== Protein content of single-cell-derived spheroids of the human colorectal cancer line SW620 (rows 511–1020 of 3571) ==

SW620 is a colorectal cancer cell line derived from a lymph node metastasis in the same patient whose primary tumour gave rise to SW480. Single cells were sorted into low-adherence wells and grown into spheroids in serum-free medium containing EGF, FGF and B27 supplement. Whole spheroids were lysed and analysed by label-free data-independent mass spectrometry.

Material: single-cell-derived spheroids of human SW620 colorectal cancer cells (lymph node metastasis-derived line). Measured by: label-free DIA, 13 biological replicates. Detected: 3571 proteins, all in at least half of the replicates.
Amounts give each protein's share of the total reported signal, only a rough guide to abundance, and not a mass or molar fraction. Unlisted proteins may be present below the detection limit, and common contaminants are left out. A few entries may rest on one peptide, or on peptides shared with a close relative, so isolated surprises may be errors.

symbol,name,share (%)
ITGA6,Integrin alpha-6,0.033
EIF3A,Eukaryotic translation initiation factor 3 subunit A,0.033
SARNP,SAP domain-containing ribonucleoprotein,0.033
PPP1CA,Serine/threonine-protein phosphatase PP1-alpha catalytic subunit,0.033
GGH,Gamma-glutamyl hydrolase,0.033
RAC1,Ras-related C3 botulinum toxin substrate 1,0.032
SYNGR2,Synaptogyrin-2,0.032
EIF2A,Eukaryotic translation initiation factor 2A,0.032
PSMA6,Proteasome subunit alpha type-6,0.032
HMGA1,High mobility group protein HMG-I/HMG-Y,0.032
RPS26,Small ribosomal subunit protein eS26,0.032
MAT2A,S-adenosylmethionine synthase isoform type-2,0.032
RPS5,Small ribosomal subunit protein uS7,0.032
RANGAP1,Ran GTPase-activating protein 1,0.032
MRPL12,Large ribosomal subunit protein bL12m,0.032
EIF3G,Eukaryotic translation initiation factor 3 subunit G,0.032
PSAT1,Phosphoserine aminotransferase,0.032
GLRX3,Glutaredoxin-3,0.032
SNX12,Sorting nexin-12,0.032
PSMC6,26S proteasome regulatory subunit 10B,0.032
NSFL1C,NSFL1 cofactor p47,0.031
SLIRP,"SRA stem-loop-interacting RNA-binding protein, mitochondrial",0.031
TSN,Translin,0.031
SRSF10,Serine/arginine-rich splicing factor 10,0.031
PPP1R7,Protein phosphatase 1 regulatory subunit 7,0.031
PSMC3,26S proteasome regulatory subunit 6A,0.031
G3BP1,Ras GTPase-activating protein-binding protein 1,0.031
CORO1B,Coronin-1B,0.031
UBAP2L,Ubiquitin-associated protein 2-like,0.031
NIPSNAP2,Protein NipSnap homolog 2,0.031
LUC7L2,Putative RNA-binding protein Luc7-like 2,0.031
JPT1,Jupiter microtubule associated homolog 1,0.031
CPPED1,Serine/threonine-protein phosphatase CPPED1,0.031
MAP1S,Microtubule-associated protein 1S,0.031
HNRNPUL2,Heterogeneous nuclear ribonucleoprotein U-like protein 2,0.031
UBA2,SUMO-activating enzyme subunit 2,0.03
PPP2R1A,Serine/threonine-protein phosphatase 2A 65 kDa regulatory subunit A alpha isoform,0.03
SERPINB1,Leukocyte elastase inhibitor,0.03
TAX1BP3,Tax1-binding protein 3,0.03
RPN2,Dolichyl-diphosphooligosaccharide--protein glycosyltransferase subunit 2,0.03
PSMA1,Proteasome subunit alpha type-1,0.03
DYNC1H1,Cytoplasmic dynein 1 heavy chain 1,0.03
SNRPE,Small nuclear ribonucleoprotein E,0.03
RPA2,Replication protein A 32 kDa subunit,0.03
AK1,Adenylate kinase isoenzyme 1,0.03
DDX6,Probable ATP-dependent RNA helicase DDX6,0.03
HMGN3,High mobility group nucleosome-binding domain-containing protein 3,0.03
DDX17,Probable ATP-dependent RNA helicase DDX17,0.03
PRMT1,Protein arginine N-methyltransferase 1,0.03
UBE2I,SUMO-conjugating enzyme UBC9,0.029
PDCD6,Programmed cell death protein 6,0.029
PAFAH1B2,Platelet-activating factor acetylhydrolase IB subunit alpha2,0.029
ATP5F1D,"ATP synthase F(1) complex subunit delta, mitochondrial",0.029
PEPD,Xaa-Pro dipeptidase,0.029
PSMD13,26S proteasome non-ATPase regulatory subunit 13,0.029
TOMM34,Mitochondrial import receptor subunit TOM34,0.029
PSMD2,26S proteasome non-ATPase regulatory subunit 2,0.029
SYAP1,Synapse-associated protein 1,0.029
CCAR2,Cell cycle and apoptosis regulator protein 2,0.029
DARS1,"Aspartate--tRNA ligase, cytoplasmic",0.029
VDAC3,Non-selective voltage-gated ion channel VDAC3,0.029
SMS,Spermine synthase,0.029
LMNB2,Lamin-B2,0.029
EIF5,Eukaryotic translation initiation factor 5,0.029
COPA,Coatomer subunit alpha,0.029
EIF3J,Eukaryotic translation initiation factor 3 subunit J,0.029
RUVBL2,RuvB-like 2,0.029
SRP14,Signal recognition particle 14 kDa protein,0.028
LTA4H,Leukotriene A-4 hydrolase,0.028
NPLOC4,Nuclear protein localization protein 4 homolog,0.028
NDUFA4,Cytochrome c oxidase subunit NDUFA4,0.028
LMAN2,Vesicular integral-membrane protein VIP36,0.028
VPS26A,Vacuolar protein sorting-associated protein 26A,0.028
RPL21,Large ribosomal subunit protein eL21,0.028
PRPF8,Pre-mRNA-processing-splicing factor 8,0.028
AP1G1,AP-1 complex subunit gamma-1,0.028
ELOC,Elongin-C,0.028
POLR2C,DNA-directed RNA polymerase II subunit RPB3,0.028
SLITRK4,SLIT and NTRK-like protein 4,0.028
BUB3,Mitotic checkpoint protein BUB3,0.028
IGF2BP1,Insulin-like growth factor 2 mRNA-binding protein 1,0.028
SSRP1,FACT complex subunit SSRP1,0.028
RPL10,Large ribosomal subunit protein uL16,0.028
CPSF6,Cleavage and polyadenylation specificity factor subunit 6,0.028
U2AF1,Splicing factor U2AF 35 kDa subunit,0.028
KHDRBS1,"KH domain-containing, RNA-binding, signal transduction-associated protein 1",0.028
ANXA7,Annexin A7,0.028
VAPA,Vesicle-associated membrane protein-associated protein A,0.028
RDX,Radixin,0.028
CHCHD3,MICOS complex subunit MIC19,0.027
ARCN1,Coatomer subunit delta,0.027
STOML2,"Stomatin-like protein 2, mitochondrial",0.027
SERPINH1,Serpin H1,0.027
PRPSAP1,Phosphoribosyl pyrophosphate synthase-associated protein 1,0.027
HMGCS1,"Hydroxymethylglutaryl-CoA synthase, cytoplasmic",0.027
HMGB3,High mobility group protein B3,0.027
HNRNPH2,Heterogeneous nuclear ribonucleoprotein H2,0.027
ACLY,ATP-citrate synthase,0.027
MAGOHB,Protein mago nashi homolog 2,0.027
SAR1A,Small COPII coat GTPase SAR1A,0.027
PDCD6IP,Programmed cell death 6-interacting protein,0.027
NIT2,Omega-amidase NIT2,0.027
EIF1AY/EIF1AX,"Eukaryotic translation initiation factor 1A, Y-chromosomal",0.027
PSMD14,26S proteasome non-ATPase regulatory subunit 14,0.027
EIF3B,Eukaryotic translation initiation factor 3 subunit B,0.027
RPL34,Large ribosomal subunit protein eL34,0.026
VTA1,Vacuolar protein sorting-associated protein VTA1 homolog,0.026
EIF4B,Eukaryotic translation initiation factor 4B,0.026
TPP2,Tripeptidyl-peptidase 2,0.026
GET3,ATPase GET3,0.026
ISOC1,Isochorismatase domain-containing protein 1,0.026
SNRNP200,U5 small nuclear ribonucleoprotein 200 kDa helicase,0.026
DPP3,Dipeptidyl peptidase 3,0.026
ESD,S-formylglutathione hydrolase,0.026
GTF2I,General transcription factor II-I,0.026
TPM3,Tropomyosin alpha-3 chain,0.026
ANXA4,Annexin A4,0.026
ACTR3,Actin-related protein 3,0.026
S100A13,Protein S100-A13,0.026
TFAM,"Transcription factor A, mitochondrial",0.026
BLMH,Bleomycin hydrolase,0.026
YWHAH,14-3-3 protein eta,0.026
FUBP3,Far upstream element-binding protein 3,0.026
ATP1B3,Sodium/potassium-transporting ATPase subunit beta-3,0.026
FAU,Ubiquitin-like FUBI-ribosomal protein eS30 fusion protein,0.026
ELOB,Elongin-B,0.025
MCM3,DNA replication licensing factor MCM3,0.025
PSMD1,26S proteasome non-ATPase regulatory subunit 1,0.025
SEC61B,Protein transport protein Sec61 subunit beta,0.025
ECI1,"Enoyl-CoA delta isomerase 1, mitochondrial",0.025
RPRD1B,Regulation of nuclear pre-mRNA domain-containing protein 1B,0.025
COPZ1,Coatomer subunit zeta-1,0.025
COX5B,"Cytochrome c oxidase subunit 5B, mitochondrial",0.025
UBE2V2,Ubiquitin-conjugating enzyme E2 variant 2,0.025
RAB5C,Ras-related protein Rab-5C,0.025
UQCRFS1,"Cytochrome b-c1 complex subunit Rieske, mitochondrial",0.025
PSMC2,26S proteasome regulatory subunit 7,0.025
EIF3M,Eukaryotic translation initiation factor 3 subunit M,0.025
DDX1,ATP-dependent RNA helicase DDX1,0.025
UQCRC1,"Cytochrome b-c1 complex subunit 1, mitochondrial",0.025
HADHB,"Trifunctional enzyme subunit beta, mitochondrial",0.025
ERP44,Endoplasmic reticulum resident protein 44,0.025
PGLS,6-phosphogluconolactonase,0.025
SLC25A3,Solute carrier family 25 member 3,0.025
SUPT16H,FACT complex subunit SPT16,0.025
CPSF7,Cleavage and polyadenylation specificity factor subunit 7,0.025
NPEPPS,Puromycin-sensitive aminopeptidase,0.025
AIP,AH receptor-interacting protein,0.024
APRT,Adenine phosphoribosyltransferase,0.024
GARS1,Glycine--tRNA ligase,0.024
CTNNA1,Catenin alpha-1,0.024
SAE1,SUMO-activating enzyme subunit 1,0.024
DLST,"Dihydrolipoyllysine-residue succinyltransferase component of 2-oxoglutarate dehydrogenase complex, mitochondrial",0.024
DNAJC9,DnaJ homolog subfamily C member 9,0.024
EIF3I,Eukaryotic translation initiation factor 3 subunit I,0.024
OSBPL3,Oxysterol-binding protein-related protein 3,0.024
SPR,Sepiapterin reductase,0.024
KRAS,GTPase KRas,0.024
CD63,CD63 antigen,0.024
RBX1,E3 ubiquitin-protein ligase RBX1,0.024
CLTA,Clathrin light chain A,0.024
HARS1,"Histidine--tRNA ligase, cytoplasmic",0.024
HEXB,Beta-hexosaminidase subunit beta,0.024
RPA3,Replication protein A 14 kDa subunit,0.024
ATP5MF,"ATP synthase F(0) complex subunit f, mitochondrial",0.024
TMPO,"Lamina-associated polypeptide 2, isoforms beta/gamma",0.024
CAPRIN1,Caprin-1,0.024
CTSZ,Cathepsin Z,0.024
RPL24,Large ribosomal subunit protein eL24,0.024
TOMM22,Mitochondrial import receptor subunit TOM22 homolog,0.024
BOLA2,BolA-like protein 2,0.024
DLD,"Dihydrolipoyl dehydrogenase, mitochondrial",0.024
DCTN2,Dynactin subunit 2,0.023
RANBP6,Ran-binding protein 6,0.023
OTUB1,Ubiquitin thioesterase OTUB1,0.023
IDI1,Isopentenyl-diphosphate Delta-isomerase 1,0.023
ALDOC,Fructose-bisphosphate aldolase C,0.023
GATD3,"Glutamine amidotransferase-like class 1 domain-containing protein 3, mitochondrial",0.023
FEN1,Flap endonuclease 1,0.023
UBE2K,Ubiquitin-conjugating enzyme E2 K,0.023
AP2B1,AP-2 complex subunit beta,0.023
PAK2,Serine/threonine-protein kinase PAK 2,0.023
RPS24,Small ribosomal subunit protein eS24,0.023
SGTA,Small glutamine-rich tetratricopeptide repeat-containing protein alpha,0.023
DAZAP1,DAZ-associated protein 1,0.023
PSMC5,26S proteasome regulatory subunit 8,0.023
RALY,RNA-binding protein Raly,0.023
PSMB4,Proteasome subunit beta type-4,0.023
DYNLL1,"Dynein light chain 1, cytoplasmic",0.023
SERBP1,SERPINE1 mRNA-binding protein 1,0.023
MAPK1,Mitogen-activated protein kinase 1,0.023
ETF1,Eukaryotic peptide chain release factor subunit 1,0.023
EPCAM,Epithelial cell adhesion molecule,0.023
COX5A,"Cytochrome c oxidase subunit 5A, mitochondrial",0.023
RPL23A,Large ribosomal subunit protein uL23,0.023
UCHL5,Ubiquitin carboxyl-terminal hydrolase isozyme L5,0.023
RPL5,Large ribosomal subunit protein uL18,0.023
IDH3A,"Isocitrate dehydrogenase [NAD] subunit alpha, mitochondrial",0.022
LARP1,La-related protein 1,0.022
MRPL54,Large ribosomal subunit protein mL54,0.022
SUGT1,Protein SGT1 homolog,0.022
SLC25A6,ADP/ATP translocase 3,0.022
FDPS,Farnesyl pyrophosphate synthase,0.022
FARSA,Phenylalanine--tRNA ligase alpha subunit,0.022
PLIN3,Perilipin-3,0.022
DUT,"Deoxyuridine 5'-triphosphate nucleotidohydrolase, mitochondrial",0.022
FBL,rRNA 2'-O-methyltransferase fibrillarin,0.022
RTRAF,"RNA transcription, translation and transport factor protein",0.022
RPL28,Large ribosomal subunit protein eL28,0.022
CPNE1,Copine-1,0.022
PAK1,Serine/threonine-protein kinase PAK 1,0.022
DSTN,Destrin,0.022
UCHL3,Ubiquitin carboxyl-terminal hydrolase isozyme L3,0.022
HADHA,"Trifunctional enzyme subunit alpha, mitochondrial",0.022
PARP1,Poly [ADP-ribose] polymerase 1,0.022
SORD,Sorbitol dehydrogenase,0.022
ANP32E,Acidic leucine-rich nuclear phosphoprotein 32 family member E,0.022
CREBZF,CREB/ATF bZIP transcription factor,0.022
PDCD5,Programmed cell death protein 5,0.022
PBDC1,Protein PBDC1,0.022
TTLL12,Tubulin--tyrosine ligase-like protein 12,0.022
TNPO1,Transportin-1,0.022
DTYMK,Thymidylate kinase,0.022
PDE12,"2',5'-phosphodiesterase 12",0.022
PSMC1,26S proteasome regulatory subunit 4,0.022
ANXA3,Annexin A3,0.021
GSPT2,Eukaryotic peptide chain release factor GTP-binding subunit ERF3B,0.021
ALDH18A1,Delta-1-pyrroline-5-carboxylate synthase,0.021
BAIAP2,BAR/IMD domain-containing adapter protein 2,0.021
PSMB10,Proteasome subunit beta type-10,0.021
CPT1A,"Carnitine O-palmitoyltransferase 1, liver isoform",0.021
PPP1CC,Serine/threonine-protein phosphatase PP1-gamma catalytic subunit,0.021
MRPL21,Large ribosomal subunit protein bL21m,0.021
PTBP2,Polypyrimidine tract-binding protein 2,0.021
PFDN2,Prefoldin subunit 2,0.021
ATP2A2,Sarcoplasmic/endoplasmic reticulum calcium ATPase 2,0.021
HM13,Signal peptide peptidase,0.021
TMEM126A,Transmembrane protein 126A,0.021
VPS4A,Vacuolar protein sorting-associated protein 4A,0.021
ACO2,"Aconitate hydratase, mitochondrial",0.021
CSTF2,Cleavage stimulation factor subunit 2,0.021
NFIC,Nuclear factor 1 C-type,0.021
DCTPP1,dCTP pyrophosphatase 1,0.021
FANCM,Fanconi anemia group M protein,0.021
DNAJA2,DnaJ homolog subfamily A member 2,0.021
DHCR7,7-dehydrocholesterol reductase,0.021
COPB1,Coatomer subunit beta,0.021
ARPC3,Actin-related protein 2/3 complex subunit 3,0.021
PSMD7,26S proteasome non-ATPase regulatory subunit 7,0.021
MTAP,S-methyl-5'-thioadenosine phosphorylase,0.021
GOT1,"Aspartate aminotransferase, cytoplasmic",0.021
PYGL,"Glycogen phosphorylase, liver form",0.021
SMC1A,Structural maintenance of chromosomes protein 1A,0.021
IDE,Insulin-degrading enzyme,0.021
PFAS,Phosphoribosylformylglycinamidine synthase,0.021
PSMD4,26S proteasome non-ATPase regulatory subunit 4,0.02
NCEH1,Neutral cholesterol ester hydrolase 1,0.02
PYCR1,"Pyrroline-5-carboxylate reductase 1, mitochondrial",0.02
PABPN1,Polyadenylate-binding protein 2,0.02
ECH1,"Delta(3,5)-Delta(2,4)-dienoyl-CoA isomerase, mitochondrial",0.02
NES,Nestin,0.02
BCLAF1,Bcl-2-associated transcription factor 1,0.02
AIMP1,Aminoacyl tRNA synthase complex-interacting multifunctional protein 1,0.02
CSDE1,Cold shock domain-containing protein E1,0.02
DYNLRB1,Dynein light chain roadblock-type 1,0.02
C11orf54,Ester hydrolase C11orf54,0.02
GRSF1,G-rich sequence factor 1,0.02
ATP5MG,"ATP synthase F(0) complex subunit g, mitochondrial",0.02
ZNF207,BUB3-interacting and GLEBS motif-containing protein ZNF207,0.02
SNRPA1,U2 small nuclear ribonucleoprotein A',0.02
RBM14,RNA-binding protein 14,0.02
CPNE3,Copine-3,0.02
XRN2,5'-3' exoribonuclease 2,0.02
DLAT,"Dihydrolipoyllysine-residue acetyltransferase component of pyruvate dehydrogenase complex, mitochondrial",0.02
FKBP10,Peptidyl-prolyl cis-trans isomerase FKBP10,0.02
TP53BP1,TP53-binding protein 1,0.02
CTSB,Cathepsin B,0.02
CDV3,Protein CDV3 homolog,0.02
COPS4,COP9 signalosome complex subunit 4,0.02
CORO1C,Coronin-1C,0.02
MCM6,DNA replication licensing factor MCM6,0.02
IGBP1,Immunoglobulin-binding protein 1,0.02
SERPINI1,Neuroserpin,0.02
PDHB,"Pyruvate dehydrogenase E1 component subunit beta, mitochondrial",0.02
TMX1,Thioredoxin-related transmembrane protein 1,0.02
PTRHD1,Putative peptidyl-tRNA hydrolase PTRHD1,0.019
JPT2,Jupiter microtubule associated homolog 2,0.019
RARS1,"Arginine--tRNA ligase, cytoplasmic",0.019
MCM2,DNA replication licensing factor MCM2,0.019
HDLBP,Vigilin,0.019
UBE2M,NEDD8-conjugating enzyme Ubc12,0.019
PHGDH,D-3-phosphoglycerate dehydrogenase,0.019
CHDH,"Choline dehydrogenase, mitochondrial",0.019
SPCS3,Signal peptidase complex subunit 3,0.019
SRSF4,Serine/arginine-rich splicing factor 4,0.019
TXNDC5,Thioredoxin domain-containing protein 5,0.019
POLD1,DNA polymerase delta catalytic subunit,0.019
ANP32B,Acidic leucine-rich nuclear phosphoprotein 32 family member B,0.019
RBM39,RNA-binding protein 39,0.019
ESYT1,Extended synaptotagmin-1,0.019
ACADVL,"Very long-chain specific acyl-CoA dehydrogenase, mitochondrial",0.019
ODF2,Outer dense fiber protein 2,0.019
ATAD3A,ATPase family AAA domain-containing protein 3A,0.019
SSR4,Translocon-associated protein subunit delta,0.019
RBM3,RNA-binding protein 3,0.019
EDF1,Endothelial differentiation-related factor 1,0.019
NUDT21,Cleavage and polyadenylation specificity factor subunit 5,0.019
TOP1,DNA topoisomerase 1,0.019
NAXE,NAD(P)H-hydrate epimerase,0.019
RPL13,Large ribosomal subunit protein eL13,0.019
EIF3F,Eukaryotic translation initiation factor 3 subunit F,0.019
RAP1B,Ras-related protein Rap-1b,0.019
ADK,Adenosine kinase,0.019
PNP,Purine nucleoside phosphorylase,0.019
TNS3,Tensin-3,0.019
RAD23B,UV excision repair protein RAD23 homolog B,0.019
UCK2,Uridine-cytidine kinase 2,0.018
AKR1A1,Aldo-keto reductase family 1 member A1,0.018
LMO7,LIM domain only protein 7,0.018
ANXA1,Annexin A1,0.018
RBM25,RNA-binding protein 25,0.018
TRMT112,Multifunctional methyltransferase subunit TRM112-like protein,0.018
GFPT1,Glutamine--fructose-6-phosphate aminotransferase [isomerizing] 1,0.018
ARF5,ADP-ribosylation factor 5,0.018
S100A16,Protein S100-A16,0.018
SARS1,"Serine--tRNA ligase, cytoplasmic",0.018
CAPG,Macrophage-capping protein,0.018
VPS35,Vacuolar protein sorting-associated protein 35,0.018
BZW2,eIF5-mimic protein 1,0.018
PSMD12,26S proteasome non-ATPase regulatory subunit 12,0.018
HSD17B12,Very-long-chain 3-oxoacyl-CoA reductase,0.018
TPM1,Tropomyosin alpha-1 chain,0.018
CARHSP1,Calcium-regulated heat-stable protein 1,0.018
SF3B4,Splicing factor 3B subunit 4,0.018
HLA-A,"HLA class I histocompatibility antigen, A alpha chain",0.018
GAA,Lysosomal alpha-glucosidase,0.018
DDX19B,ATP-dependent RNA helicase DDX19B,0.018
QDPR,Dihydropteridine reductase,0.018
PRPF19,Pre-mRNA-processing factor 19,0.018
FARSB,Phenylalanine--tRNA ligase beta subunit,0.018
RECQL,ATP-dependent DNA helicase Q1,0.018
LSM8,U6 snRNA-associated Sm-like protein LSm8,0.018
RTCB,RNA-splicing ligase RtcB homolog,0.018
DYNC1I2,Cytoplasmic dynein 1 intermediate chain 2,0.018
PSMD3,26S proteasome non-ATPase regulatory subunit 3,0.017
SERPINB6,Serpin B6,0.017
NUP93,Nuclear pore complex protein Nup93,0.017
NOB1,RNA-binding protein NOB1,0.017
EMD,Emerin,0.017
SRRT,Serrate RNA effector molecule homolog,0.017
LSM3,U6 snRNA-associated Sm-like protein LSm3,0.017
MTHFD2,"Bifunctional methylenetetrahydrofolate dehydrogenase/cyclohydrolase, mitochondrial",0.017
PSME2,Proteasome activator complex subunit 2,0.017
CTTN,Src substrate cortactin,0.017
QARS1,Glutamine--tRNA ligase,0.017
DNAJA1,DnaJ homolog subfamily A member 1,0.017
DDX20,Probable ATP-dependent RNA helicase DDX20,0.017
TST,Thiosulfate sulfurtransferase,0.017
LSM6,U6 snRNA-associated Sm-like protein LSm6,0.017
CAND1,Cullin-associated NEDD8-dissociated protein 1,0.017
CSTB,Cystatin-B,0.017
ATP6V1A,V-type proton ATPase catalytic subunit A,0.017
COPG1,Coatomer subunit gamma-1,0.017
GLRX5,"Glutaredoxin-related protein 5, mitochondrial",0.017
PCYT2,Ethanolamine-phosphate cytidylyltransferase,0.017
SPTBN1,"Spectrin beta chain, non-erythrocytic 1",0.017
PREP,Prolyl endopeptidase,0.017
NDUFS1,"NADH-ubiquinone oxidoreductase 75 kDa subunit, mitochondrial",0.017
DBN1,Drebrin,0.017
ACTL6A,Actin-like protein 6A,0.017
SSR1,Translocon-associated protein subunit alpha,0.017
PRPS2,Ribose-phosphate pyrophosphokinase 2,0.017
NOP58,Nucleolar protein 58,0.017
DDOST,Dolichyl-diphosphooligosaccharide--protein glycosyltransferase 48 kDa subunit,0.017
EIF3L,Eukaryotic translation initiation factor 3 subunit L,0.017
RIC8A,Chaperone Ric-8A,0.017
DEK,Protein DEK,0.017
SLC2A1,"Solute carrier family 2, facilitated glucose transporter member 1",0.017
SUMO1,Small ubiquitin-related modifier 1,0.017
PFDN6,Prefoldin subunit 6,0.017
BZW1,eIF5-mimic protein 2,0.017
SMARCA5,SWI/SNF-related matrix-associated actin-dependent regulator of chromatin subfamily A member 5,0.017
SLC7A5,Large neutral amino acids transporter small subunit 1,0.017
IPO7,Importin-7,0.017
SF3B1,Splicing factor 3B subunit 1,0.016
SCP2,Sterol carrier protein 2,0.016
ARHGAP1,Rho GTPase-activating protein 1,0.016
ADISSP,Adipose-secreted signaling protein,0.016
LAMP2,Lysosome-associated membrane glycoprotein 2,0.016
PFDN4,Prefoldin subunit 4,0.016
GMPR2,GMP reductase 2,0.016
CBX5,Chromobox protein homolog 5,0.016
PIN4,Peptidyl-prolyl cis-trans isomerase NIMA-interacting 4,0.016
GORASP2,Golgi reassembly-stacking protein 2,0.016
TRA2A,Transformer-2 protein homolog alpha,0.016
PDCD11,Protein RRP5 homolog,0.016
RANBP2,E3 SUMO-protein ligase RanBP2,0.016
DAD1,Dolichyl-diphosphooligosaccharide--protein glycosyltransferase subunit DAD1,0.016
TCEA1,Transcription elongation factor A protein 1,0.016
RPL18A,Large ribosomal subunit protein eL20,0.016
MRPL4,Large ribosomal subunit protein uL4m,0.016
SF3B2,Splicing factor 3B subunit 2,0.016
ALDH1A1,Aldehyde dehydrogenase 1A1,0.016
DPEP1,Dipeptidase 1,0.016
BDH1,"D-beta-hydroxybutyrate dehydrogenase, mitochondrial",0.016
SEC24C,Protein transport protein Sec24C,0.016
ACTR1A,Alpha-centractin,0.016
PPIL1,Peptidyl-prolyl cis-trans isomerase-like 1,0.016
ATP6V1G1,V-type proton ATPase subunit G 1,0.016
CDK6,Cyclin-dependent kinase 6,0.016
GPS1,COP9 signalosome complex subunit 1,0.016
PUF60,Poly(U)-binding-splicing factor PUF60,0.016
ARPC5L,Actin-related protein 2/3 complex subunit 5-like protein,0.016
C3,Complement C3,0.016
NCBP1,Nuclear cap-binding protein subunit 1,0.016
EIF2S2,Eukaryotic translation initiation factor 2 subunit 2,0.016
CSK,Tyrosine-protein kinase CSK,0.016
XPO1,Exportin-1,0.016
UFC1,Ubiquitin-fold modifier-conjugating enzyme 1,0.016
EIF3E,Eukaryotic translation initiation factor 3 subunit E,0.016
SEPTIN2,Septin-2,0.016
EPRS1,Bifunctional glutamate/proline--tRNA ligase,0.016
PSMD6,26S proteasome non-ATPase regulatory subunit 6,0.016
RRBP1,Ribosome-binding protein 1,0.016
CKB,Creatine kinase B-type,0.015
PPID,Peptidyl-prolyl cis-trans isomerase D,0.015
HMGN1,Non-histone chromosomal protein HMG-14,0.015
HINT1,Adenosine 5'-monophosphoramidase HINT1,0.015
MSI2,RNA-binding protein Musashi homolog 2,0.015
IQGAP1,Ras GTPase-activating-like protein IQGAP1,0.015
MYH10,Myosin-10,0.015
LRRC47,Leucine-rich repeat-containing protein 47,0.015
APOO,MICOS complex subunit MIC26,0.015
MAP2K2,Dual specificity mitogen-activated protein kinase kinase 2,0.015
DNM1L,Dynamin-1-like protein,0.015
DECR1,"2,4-dienoyl-CoA reductase [(3E)-enoyl-CoA-producing], mitochondrial",0.015
GART,Trifunctional purine biosynthetic protein adenosine-3,0.015
MYLK3/MYLK4/MYLK2,Myosin light chain kinase 3,0.015
CBR1,Carbonyl reductase [NADPH] 1,0.015
TMA7,Translation machinery-associated protein 7,0.015
SLC25A10,Mitochondrial dicarboxylate carrier,0.015
CMC2,COX assembly mitochondrial protein 2 homolog,0.015
OXCT1,"Succinyl-CoA:3-ketoacid coenzyme A transferase 1, mitochondrial",0.015
TOMM70,Mitochondrial import receptor subunit TOM70,0.015
CYRIB,CYFIP-related Rac1 interactor B,0.015
SRSF11,Serine/arginine-rich splicing factor 11,0.015
MTREX,Exosome RNA helicase MTR4,0.015
NUP155,Nuclear pore complex protein Nup155,0.015
PSMD8,26S proteasome non-ATPase regulatory subunit 8,0.015
TKFC,Triokinase/FMN cyclase,0.015
SH3BGRL3,SH3 domain-binding glutamic acid-rich-like protein 3,0.015
DPYSL3,Dihydropyrimidinase-related protein 3,0.015
MAT2B,Methionine adenosyltransferase 2 subunit beta,0.015
ITPR2,"Inositol 1,4,5-trisphosphate-gated calcium channel ITPR2",0.015
HUWE1,E3 ubiquitin-protein ligase HUWE1,0.015
CYCS,Cytochrome c,0.015
NIP7,60S ribosome subunit biogenesis protein NIP7 homolog,0.015
PPL,Periplakin,0.015
GSTK1,Glutathione S-transferase kappa 1,0.015
FKBP2,Peptidyl-prolyl cis-trans isomerase FKBP2,0.015
ARF4,ADP-ribosylation factor 4,0.015
GGCT,Gamma-glutamylcyclotransferase,0.015
PAFAH1B1,Platelet-activating factor acetylhydrolase IB subunit beta,0.015
EIF4EBP1,Eukaryotic translation initiation factor 4E-binding protein 1,0.015
CCAR1,Cell division cycle and apoptosis regulator protein 1,0.015
ATP1B1,Sodium/potassium-transporting ATPase subunit beta-1,0.015
CDC37,Hsp90 co-chaperone Cdc37,0.015
DPY30,Protein dpy-30 homolog,0.015
UBQLN1,Ubiquilin-1,0.015
UQCRB,Cytochrome b-c1 complex subunit 7,0.015
UBA6,Ubiquitin-like modifier-activating enzyme 6,0.015
ABHD14B,Putative protein-lysine deacylase ABHD14B,0.015
LARS1,"Leucine--tRNA ligase, cytoplasmic",0.015
VARS1,Valine--tRNA ligase,0.015
ARIH2,E3 ubiquitin-protein ligase ARIH2,0.015
SEPTIN9,Septin-9,0.014
SF3B6,Splicing factor 3B subunit 6,0.014
TMED10,Transmembrane emp24 domain-containing protein 10,0.014
GLO1,Lactoylglutathione lyase,0.014
RCN1,Reticulocalbin-1,0.014
RPL36,Large ribosomal subunit protein eL36,0.014
ZNF326,DBIRD complex subunit ZNF326,0.014
DIS3,Exosome complex exonuclease RRP44,0.014
ARPC1B,Actin-related protein 2/3 complex subunit 1B,0.014
PPME1,Protein phosphatase methylesterase 1,0.014
SNRPB2,U2 small nuclear ribonucleoprotein B'',0.014
NUP98,Nuclear pore complex protein Nup98-Nup96,0.014
DNAJB1,DnaJ homolog subfamily B member 1,0.014
PGK2,Phosphoglycerate kinase 2,0.014
RFC4,Replication factor C subunit 4,0.014
PFKP,"ATP-dependent 6-phosphofructokinase, platelet type",0.014
AGPS,"Alkyldihydroxyacetonephosphate synthase, peroxisomal",0.014
DBNL,Drebrin-like protein,0.014
CHORDC1,Cysteine and histidine-rich domain-containing protein 1,0.014
TXNRD1,"Thioredoxin reductase 1, cytoplasmic",0.014
MCCC2,"Methylcrotonoyl-CoA carboxylase beta chain, mitochondrial",0.014
TOMM40,Mitochondrial import receptor subunit TOM40 homolog,0.014
KIF5B,Kinesin-1 heavy chain,0.014
NUTF2,Nuclear transport factor 2,0.014
CALU,Calumenin,0.014
SEPTIN7,Septin-7,0.014
RTN4,Reticulon-4,0.014
LRBA,Lipopolysaccharide-responsive and beige-like anchor protein,0.014
RAB6A,Ras-related protein Rab-6A,0.014
PGAM5,"Serine/threonine-protein phosphatase PGAM5, mitochondrial",0.014
COPS8,COP9 signalosome complex subunit 8,0.014
GHITM,Growth hormone-inducible transmembrane protein,0.014
RNASEH2C,Ribonuclease H2 subunit C,0.014
ADSL,Adenylosuccinate lyase,0.014
ATXN2L,Ataxin-2-like protein,0.014